**Rattus norvegicus RGD1566134 (alpha-2u globulin PGCL5)**

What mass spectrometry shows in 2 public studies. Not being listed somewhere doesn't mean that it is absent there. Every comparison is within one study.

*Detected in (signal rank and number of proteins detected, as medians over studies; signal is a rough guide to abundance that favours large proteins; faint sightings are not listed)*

* blood plasma  rank 88 of 190 (1 study)
* right ventricle  rank 1300 of 5300 (1 study)
* right atrium  rank 2100 of 5700 (1 study)
* left atrium  rank 2400 of 5600 (1 study)
* left ventricle  rank 2500 of 5400 (1 study)